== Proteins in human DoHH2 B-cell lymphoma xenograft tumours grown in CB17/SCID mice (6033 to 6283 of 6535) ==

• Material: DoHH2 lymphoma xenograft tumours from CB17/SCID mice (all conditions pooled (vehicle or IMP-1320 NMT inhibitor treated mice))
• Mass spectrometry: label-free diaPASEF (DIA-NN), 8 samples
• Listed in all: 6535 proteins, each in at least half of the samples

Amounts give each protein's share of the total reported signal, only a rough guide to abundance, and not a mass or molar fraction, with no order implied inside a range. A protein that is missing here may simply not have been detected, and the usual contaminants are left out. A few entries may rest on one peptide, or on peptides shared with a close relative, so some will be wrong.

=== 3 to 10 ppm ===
{"Symbol": "ANKRD12", "Description": "Ankyrin repeat domain-containing protein 12"}
{"Symbol": "ASXL2", "Description": "Putative Polycomb group protein ASXL2"}
{"Symbol": "ATRIP", "Description": "ATR-interacting protein"}
{"Symbol": "C1QTNF3", "Description": "Complement C1q tumor necrosis factor-related protein 3"}
{"Symbol": "C5orf24", "Description": "UPF0461 protein C5orf24"}
{"Symbol": "CACUL1", "Description": "CDK2-associated and cullin domain-containing protein 1"}
{"Symbol": "CBX8", "Description": "Chromobox protein homolog 8"}
{"Symbol": "CCDC122", "Description": "Coiled-coil domain-containing protein 122"}
{"Symbol": "CCDC90B", "Description": "Coiled-coil domain-containing protein 90B, mitochondrial"}
{"Symbol": "CENATAC", "Description": "Centrosomal AT-AC splicing factor"}
{"Symbol": "CLEC16A", "Description": "Protein CLEC16A"}
{"Symbol": "COG6", "Description": "Conserved oligomeric Golgi complex subunit 6"}
{"Symbol": "CYTH2", "Description": "Cytohesin-2"}
{"Symbol": "DPH6", "Description": "Diphthine--ammonia ligase"}
{"Symbol": "EMB", "Description": "Embigin"}
{"Symbol": "EMC10", "Description": "ER membrane protein complex subunit 10"}
{"Symbol": "EML1", "Description": "Echinoderm microtubule-associated protein-like 1"}
{"Symbol": "EPC2", "Description": "Enhancer of polycomb homolog 2"}
{"Symbol": "ETV6", "Description": "Transcription factor ETV6"}
{"Symbol": "EXOC5", "Description": "Exocyst complex component 5"}
{"Symbol": "EXOG", "Description": "Nuclease EXOG, mitochondrial"}
{"Symbol": "FCHSD2", "Description": "F-BAR and double SH3 domains protein 2"}
{"Symbol": "GOLT1B", "Description": "Vesicle transport protein GOT1B"}
{"Symbol": "GSTCD", "Description": "Glutathione S-transferase C-terminal domain-containing protein"}
{"Symbol": "HAUS3", "Description": "HAUS augmin-like complex subunit 3"}
{"Symbol": "HCCS", "Description": "Holocytochrome c-type synthase"}
{"Symbol": "HEATR5B", "Description": "HEAT repeat-containing protein 5B"}
{"Symbol": "HPS3", "Description": "BLOC-2 complex member HPS3"}
{"Symbol": "HSPB6", "Description": "Heat shock protein beta-6"}
{"Symbol": "L3MBTL2", "Description": "Lethal(3)malignant brain tumor-like protein 2"}
{"Symbol": "LIX1L", "Description": "LIX1-like protein"}
{"Symbol": "LRRC8A", "Description": "Volume-regulated anion channel subunit LRRC8A"}
{"Symbol": "LSS", "Description": "Lanosterol synthase"}
{"Symbol": "MBNL3", "Description": "Muscleblind-like protein 3"}
{"Symbol": "MMRN2", "Description": "Multimerin-2"}
{"Symbol": "NBEA", "Description": "Neurobeachin"}
{"Symbol": "NFAT5", "Description": "Nuclear factor of activated T-cells 5"}
{"Symbol": "NHERF2", "Description": "Na(+)/H(+) exchange regulatory cofactor NHE-RF2"}
{"Symbol": "NMT2", "Description": "Glycylpeptide N-tetradecanoyltransferase 2"}
{"Symbol": "PELO", "Description": "Protein pelota homolog"}
{"Symbol": "PRR3", "Description": "Proline-rich protein 3"}
{"Symbol": "PWWP2A", "Description": "PWWP domain-containing protein 2A"}
{"Symbol": "RASA3", "Description": "Ras GTPase-activating protein 3"}
{"Symbol": "REEP4", "Description": "Receptor expression-enhancing protein 4"}
{"Symbol": "RUNX3", "Description": "Runt-related transcription factor 3"}
{"Symbol": "S100A8", "Description": "Protein S100-A8"}
{"Symbol": "SAMTOR", "Description": "S-adenosylmethionine sensor upstream of mTORC1"}
{"Symbol": "SATB1/SATB2", "Description": "DNA-binding protein SATB1"}
{"Symbol": "SCFD2", "Description": "Sec1 family domain-containing protein 2"}
{"Symbol": "SFR1", "Description": "Swi5-dependent recombination DNA repair protein 1 homolog"}
{"Symbol": "SFT2D2", "Description": "Vesicle transport protein SFT2B"}
{"Symbol": "SLC27A4", "Description": "Long-chain fatty acid transport protein 4"}
{"Symbol": "SLC39A14", "Description": "Metal cation symporter ZIP14"}
{"Symbol": "SNTA1", "Description": "Alpha-1-syntrophin"}
{"Symbol": "STAC3", "Description": "SH3 and cysteine-rich domain-containing protein 3"}
{"Symbol": "STK17A", "Description": "Serine/threonine-protein kinase 17A"}
{"Symbol": "SWI5", "Description": "DNA repair protein SWI5 homolog"}
{"Symbol": "SYNGR1", "Description": "Synaptogyrin-1"}
{"Symbol": "TBC1D2B", "Description": "TBC1 domain family member 2B"}
{"Symbol": "TCF25", "Description": "Ribosome quality control complex subunit TCF25"}
{"Symbol": "TFDP2", "Description": "Transcription factor Dp-2"}
{"Symbol": "TGFBRAP1", "Description": "Transforming growth factor-beta receptor-associated protein 1"}
{"Symbol": "TGM7", "Description": "Protein-glutamine gamma-glutamyltransferase Z"}
{"Symbol": "THNSL2", "Description": "Threonine synthase-like 2"}
{"Symbol": "TIMP2", "Description": "Metalloproteinase inhibitor 2"}
{"Symbol": "TM9SF1", "Description": "Transmembrane 9 superfamily member 1"}
{"Symbol": "TP53", "Description": "Cellular tumor antigen p53"}
{"Symbol": "TRAF3", "Description": "TNF receptor-associated factor 3"}
{"Symbol": "TTC39C", "Description": "Tetratricopeptide repeat protein 39C"}
{"Symbol": "TTC7A", "Description": "Tetratricopeptide repeat protein 7A"}
{"Symbol": "TWNK", "Description": "Twinkle mtDNA helicase"}
{"Symbol": "UBAC2", "Description": "Ubiquitin-associated domain-containing protein 2"}
{"Symbol": "UMAD1", "Description": "UBAP1-MVB12-associated (UMA)-domain containing protein 1"}
{"Symbol": "UQCC3", "Description": "Ubiquinol-cytochrome-c reductase complex assembly factor 3"}
{"Symbol": "WDR81", "Description": "WD repeat-containing protein 81"}
{"Symbol": "WWC3", "Description": "Protein WWC3"}
{"Symbol": "XYLB", "Description": "Xylulose kinase"}
{"Symbol": "YAP1", "Description": "Transcriptional coactivator YAP1"}
{"Symbol": "YY1AP1", "Description": "YY1-associated protein 1"}
{"Symbol": "ZBTB14", "Description": "Zinc finger and BTB domain-containing protein 14"}
{"Symbol": "ZNF277", "Description": "Zinc finger protein 277"}
{"Symbol": "ZNF507", "Description": "Zinc finger protein 507"}
{"Symbol": "ZNF512B", "Description": "Zinc finger protein 512B"}
{"Symbol": "ZNF581", "Description": "Zinc finger protein 581"}
{"Symbol": "ZNF668", "Description": "Zinc finger protein 668"}
{"Symbol": "ZYX", "Description": "Zyxin"}

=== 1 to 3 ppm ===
{"Gene name": "AASDH", "Protein name": "Beta-alanine-activating enzyme"}
{"Gene name": "ABRACL", "Protein name": "Costars family protein ABRACL"}
{"Gene name": "AIFM2", "Protein name": "Ferroptosis suppressor protein 1"}
{"Gene name": "ALDH3B1", "Protein name": "Aldehyde dehydrogenase family 3 member B1"}
{"Gene name": "ALG9", "Protein name": "Alpha-1,2-mannosyltransferase ALG9"}
{"Gene name": "AMACR", "Protein name": "Alpha-methylacyl-CoA racemase"}
{"Gene name": "ANKRD2", "Protein name": "Ankyrin repeat domain-containing protein 2"}
{"Gene name": "APOBEC3G", "Protein name": "DNA dC->dU-editing enzyme APOBEC-3G"}
{"Gene name": "ARID3A", "Protein name": "AT-rich interactive domain-containing protein 3A"}
{"Gene name": "ASB7", "Protein name": "Ankyrin repeat and SOCS box protein 7"}
{"Gene name": "ATG12", "Protein name": "Ubiquitin-like protein ATG12"}
{"Gene name": "BACE1", "Protein name": "Beta-secretase 1"}
{"Gene name": "BCHE", "Protein name": "Cholinesterase"}
{"Gene name": "BCL2", "Protein name": "Apoptosis regulator Bcl-2"}
{"Gene name": "BLTP3A", "Protein name": "Bridge-like lipid transfer protein family member 3A"}
{"Gene name": "BMI1", "Protein name": "Polycomb complex protein BMI-1"}
{"Gene name": "BMP3", "Protein name": "Bone morphogenetic protein 3"}
{"Gene name": "BNIP3L/BNIP3", "Protein name": "BCL2/adenovirus E1B 19 kDa protein-interacting protein 3-like"}
{"Gene name": "BRMS1", "Protein name": "Breast cancer metastasis-suppressor 1"}
{"Gene name": "C19orf12", "Protein name": "Protein C19orf12"}
{"Gene name": "C4orf33", "Protein name": "UPF0462 protein C4orf33"}
{"Gene name": "C8orf82", "Protein name": "UPF0598 protein C8orf82"}
{"Gene name": "C9orf40", "Protein name": "Uncharacterized protein C9orf40"}
{"Gene name": "CBX4", "Protein name": "E3 SUMO-protein ligase CBX4"}
{"Gene name": "CCDC126", "Protein name": "Coiled-coil domain-containing protein 126"}
{"Gene name": "CCDC32", "Protein name": "Coiled-coil domain-containing protein 32"}
{"Gene name": "CD44", "Protein name": "CD44 antigen"}
{"Gene name": "CDCA7L", "Protein name": "Cell division cycle-associated 7-like protein"}
{"Gene name": "CDH13", "Protein name": "Cadherin-13"}
{"Gene name": "CDR2", "Protein name": "Cerebellar degeneration-related protein 2"}
{"Gene name": "CENPI", "Protein name": "Centromere protein I"}
{"Gene name": "CENPO", "Protein name": "Centromere protein O"}
{"Gene name": "CLSTN1", "Protein name": "Calsyntenin-1"}
{"Gene name": "CMTM6", "Protein name": "CKLF-like MARVEL transmembrane domain-containing protein 6"}
{"Gene name": "COG2", "Protein name": "Conserved oligomeric Golgi complex subunit 2"}
{"Gene name": "COPZ2", "Protein name": "Coatomer subunit zeta-2"}
{"Gene name": "COQ8B", "Protein name": "Atypical kinase COQ8B, mitochondrial"}
{"Gene name": "CPS1", "Protein name": "Carbamoyl-phosphate synthase [ammonia], mitochondrial"}
{"Gene name": "CSPP1", "Protein name": "Centrosome and spindle pole-associated protein 1"}
{"Gene name": "CYB561D2", "Protein name": "Transmembrane reductase CYB561D2"}
{"Gene name": "DCAF10", "Protein name": "DDB1- and CUL4-associated factor 10"}
{"Gene name": "DDX31", "Protein name": "ATP-dependent DNA helicase DDX31"}
{"Gene name": "DEGS1", "Protein name": "Sphingolipid delta(4)-desaturase DES1"}
{"Gene name": "DENND2D", "Protein name": "DENN domain-containing protein 2D"}
{"Gene name": "DOCK6", "Protein name": "Dedicator of cytokinesis protein 6"}
{"Gene name": "DPY19L1", "Protein name": "Protein C-mannosyl-transferase DPY19L1"}
{"Gene name": "DYM", "Protein name": "Dymeclin"}
{"Gene name": "EIF2AK3", "Protein name": "Eukaryotic translation initiation factor 2-alpha kinase 3"}
{"Gene name": "ELAC1", "Protein name": "Zinc phosphodiesterase ELAC protein 1"}
{"Gene name": "EOLA1/EOLA2", "Protein name": "Protein EOLA1"}
{"Gene name": "EPB41L3", "Protein name": "Band 4.1-like protein 3"}
{"Gene name": "EPHX2", "Protein name": "Bifunctional epoxide hydrolase 2"}
{"Gene name": "ERCC6", "Protein name": "DNA excision repair protein ERCC-6"}
{"Gene name": "ERG28", "Protein name": "Ergosterol biosynthetic protein 28 homolog"}
{"Gene name": "ETHE1", "Protein name": "Persulfide dioxygenase ETHE1, mitochondrial"}
{"Gene name": "FARP2", "Protein name": "FERM, ARHGEF and pleckstrin domain-containing protein 2"}
{"Gene name": "FBXL4", "Protein name": "F-box/LRR-repeat protein 4"}
{"Gene name": "FBXO11", "Protein name": "F-box only protein 11"}
{"Gene name": "FBXO33", "Protein name": "F-box only protein 33"}
{"Gene name": "FBXW11", "Protein name": "F-box/WD repeat-containing protein 11"}
{"Gene name": "FRYL", "Protein name": "Protein furry homolog-like"}
{"Gene name": "FXYD1", "Protein name": "Phospholemman"}
{"Gene name": "GGNBP2", "Protein name": "Gametogenetin-binding protein 2"}
{"Gene name": "GSTM4/GSTM5/GSTM1", "Protein name": "Glutathione S-transferase Mu 4"}
{"Gene name": "GTF3C6", "Protein name": "General transcription factor 3C polypeptide 6"}
{"Gene name": "HERC1", "Protein name": "Probable E3 ubiquitin-protein ligase HERC1"}
{"Gene name": "HYCC1/HYCC2", "Protein name": "Hyccin"}
{"Gene name": "IGFBP7", "Protein name": "Insulin-like growth factor-binding protein 7"}
{"Gene name": "INTS6/INTS6L", "Protein name": "Integrator complex subunit 6"}
{"Gene name": "IRAK1", "Protein name": "Interleukin-1 receptor-associated kinase 1"}
{"Gene name": "ITM2B", "Protein name": "Integral membrane protein 2B"}
{"Gene name": "JADE1", "Protein name": "Protein Jade-1"}
{"Gene name": "JADE2", "Protein name": "E3 ubiquitin-protein ligase Jade-2"}
{"Gene name": "JMJD4", "Protein name": "2-oxoglutarate and iron-dependent oxygenase JMJD4"}
{"Gene name": "KDELR2/KDELR1", "Protein name": "ER lumen protein-retaining receptor 2"}
{"Gene name": "KLHL11", "Protein name": "Kelch-like protein 11"}
{"Gene name": "LARP1B", "Protein name": "La-related protein 1B"}
{"Gene name": "LPCAT3", "Protein name": "Lysophospholipid acyltransferase 5"}
{"Gene name": "LRRC42", "Protein name": "Leucine-rich repeat-containing protein 42"}
{"Gene name": "MAPT", "Protein name": "Microtubule-associated protein tau"}
{"Gene name": "MARCKS", "Protein name": "Myristoylated alanine-rich C-kinase substrate"}
{"Gene name": "MBIP", "Protein name": "MAP3K12-binding inhibitory protein 1"}
{"Gene name": "MCU", "Protein name": "Calcium uniporter protein, mitochondrial"}
{"Gene name": "MDM2", "Protein name": "E3 ubiquitin-protein ligase Mdm2"}
{"Gene name": "MEIS3P1/MEIS3", "Protein name": "Putative homeobox protein Meis3-like 1"}
{"Gene name": "MGAT5", "Protein name": "Alpha-1,6-mannosylglycoprotein 6-beta-N-acetylglucosaminyltransferase A"}
{"Gene name": "MINK1", "Protein name": "Misshapen-like kinase 1"}
{"Gene name": "MMADHC", "Protein name": "Cobalamin trafficking protein CblD"}
{"Gene name": "MRPL33", "Protein name": "Large ribosomal subunit protein bL33m"}
{"Gene name": "MSANTD4", "Protein name": "Myb/SANT-like DNA-binding domain-containing protein 4"}
{"Gene name": "NAB1", "Protein name": "NGFI-A-binding protein 1"}
{"Gene name": "NAPB", "Protein name": "Beta-soluble NSF attachment protein"}
{"Gene name": "NF1", "Protein name": "Neurofibromin"}
{"Gene name": "NGRN", "Protein name": "Neugrin"}
{"Gene name": "NKIRAS1", "Protein name": "NF-kappa-B inhibitor-interacting Ras-like protein 1"}
{"Gene name": "NQO1", "Protein name": "NAD(P)H dehydrogenase [quinone] 1"}
{"Gene name": "NQO2", "Protein name": "Ribosyldihydronicotinamide dehydrogenase [quinone]"}
{"Gene name": "P2RX4", "Protein name": "P2X purinoceptor 4"}
{"Gene name": "PEX6", "Protein name": "Peroxisomal ATPase PEX6"}
{"Gene name": "PIAS2", "Protein name": "E3 SUMO-protein ligase PIAS2"}
{"Gene name": "PIGK", "Protein name": "GPI-anchor transamidase"}
{"Gene name": "PIGS", "Protein name": "GPI-anchor transamidase component PIGS"}
{"Gene name": "PIK3CB", "Protein name": "Phosphatidylinositol 4,5-bisphosphate 3-kinase catalytic subunit beta isoform"}
{"Gene name": "PLEKHG1", "Protein name": "Pleckstrin homology domain-containing family G member 1"}
{"Gene name": "PNPLA4", "Protein name": "Patatin-like phospholipase domain-containing protein 4"}
{"Gene name": "PNPLA7", "Protein name": "Patatin-like phospholipase domain-containing protein 7"}
{"Gene name": "PODXL", "Protein name": "Podocalyxin"}
{"Gene name": "POLK", "Protein name": "DNA polymerase kappa"}
{"Gene name": "PPP1R3D", "Protein name": "Protein phosphatase 1 regulatory subunit 3D"}
{"Gene name": "PRRX1", "Protein name": "Paired mesoderm homeobox protein 1"}
{"Gene name": "PTPMT1", "Protein name": "Phosphatidylglycerophosphatase and protein-tyrosine phosphatase 1"}
{"Gene name": "PTRH2", "Protein name": "Peptidyl-tRNA hydrolase 2, mitochondrial"}
{"Gene name": "RAB2B", "Protein name": "Ras-related protein Rab-2B"}
{"Gene name": "RASD1", "Protein name": "Dexamethasone-induced Ras-related protein 1"}
{"Gene name": "RBM48", "Protein name": "RNA-binding protein 48"}
{"Gene name": "RESF1", "Protein name": "Retroelement silencing factor 1"}
{"Gene name": "RIMOC1", "Protein name": "RAB7A-interacting MON1-CCZ1 complex subunit 1"}
{"Gene name": "RMND1", "Protein name": "Required for meiotic nuclear division protein 1 homolog"}
{"Gene name": "RNF141", "Protein name": "RING finger protein 141"}
{"Gene name": "RNF166", "Protein name": "E3 ubiquitin-protein ligase RNF166"}
{"Gene name": "RRP8", "Protein name": "Ribosomal RNA-processing protein 8"}
{"Gene name": "RUBCNL", "Protein name": "Protein associated with UVRAG as autophagy enhancer"}
{"Gene name": "SCO2", "Protein name": "Protein SCO2 homolog, mitochondrial"}
{"Gene name": "SDCCAG8", "Protein name": "Serologically defined colon cancer antigen 8"}
{"Gene name": "SENP2", "Protein name": "Sentrin-specific protease 2"}
{"Gene name": "SETDB2", "Protein name": "Histone-lysine N-methyltransferase SETDB2"}
{"Gene name": "SH2B2", "Protein name": "SH2B adapter protein 2"}
{"Gene name": "SIL1", "Protein name": "Nucleotide exchange factor SIL1"}
{"Gene name": "SLC16A7", "Protein name": "Monocarboxylate transporter 2"}
{"Gene name": "SLC25A35", "Protein name": "Solute carrier family 25 member 35"}
{"Gene name": "SLC25A36/SLC25A33", "Protein name": "Solute carrier family 25 member 36"}
{"Gene name": "SLC30A7", "Protein name": "Zinc transporter 7"}
{"Gene name": "SLC38A5", "Protein name": "Sodium-coupled neutral amino acid transporter 5"}
{"Gene name": "SS18L2", "Protein name": "SS18-like protein 2"}
{"Gene name": "STEAP3", "Protein name": "Metalloreductase STEAP3"}
{"Gene name": "SVIL", "Protein name": "Supervillin"}
{"Gene name": "TAF1", "Protein name": "Transcription initiation factor TFIID subunit 1"}
{"Gene name": "TBCK", "Protein name": "TBC domain-containing protein kinase-like protein"}
{"Gene name": "TCEAL4/TCEAL2", "Protein name": "Transcription elongation factor A protein-like 4"}
{"Gene name": "TEC", "Protein name": "Tyrosine-protein kinase Tec"}
{"Gene name": "TMEM106A", "Protein name": "Transmembrane protein 106A"}
{"Gene name": "TMEM245", "Protein name": "Transmembrane protein 245"}
{"Gene name": "TMEM259", "Protein name": "Membralin"}
{"Gene name": "TMEM68", "Protein name": "DGAT1/2-independent enzyme synthesizing storage lipids"}
{"Gene name": "TMOD1", "Protein name": "Tropomodulin-1"}
{"Gene name": "TMPPE", "Protein name": "Transmembrane protein with metallophosphoesterase domain"}
{"Gene name": "TOPBP1", "Protein name": "DNA topoisomerase 2-binding protein 1"}
{"Gene name": "TRERF1", "Protein name": "Transcriptional-regulating factor 1"}
{"Gene name": "TROAP", "Protein name": "Tastin"}
{"Gene name": "TRPC4AP", "Protein name": "Short transient receptor potential channel 4-associated protein"}
{"Gene name": "TRPS1", "Protein name": "Zinc finger transcription factor Trps1"}
{"Gene name": "UFSP1", "Protein name": "Ufm1-specific protease 1"}
{"Gene name": "URB1", "Protein name": "Nucleolar pre-ribosomal-associated protein 1"}
{"Gene name": "URB2", "Protein name": "Unhealthy ribosome biogenesis protein 2 homolog"}
{"Gene name": "USP18", "Protein name": "Ubl carboxyl-terminal hydrolase 18"}
{"Gene name": "USP53", "Protein name": "Ubiquitin carboxyl-terminal hydrolase 53"}
{"Gene name": "WDR17", "Protein name": "WD repeat-containing protein 17"}
{"Gene name": "WDR59", "Protein name": "GATOR2 complex protein WDR59"}
{"Gene name": "ZBED1", "Protein name": "E3 SUMO-protein ligase ZBED1"}
{"Gene name": "ZBTB21", "Protein name": "Zinc finger and BTB domain-containing protein 21"}
{"Gene name": "ZFC3H1", "Protein name": "Zinc finger C3H1 domain-containing protein"}
{"Gene name": "ZMYM5", "Protein name": "Zinc finger MYM-type protein 5"}
{"Gene name": "ZNF316", "Protein name": "Zinc finger protein 316"}
{"Gene name": "ZNF646", "Protein name": "Zinc finger protein 646"}
{"Gene name": "ZNF76", "Protein name": "Zinc finger protein 76"}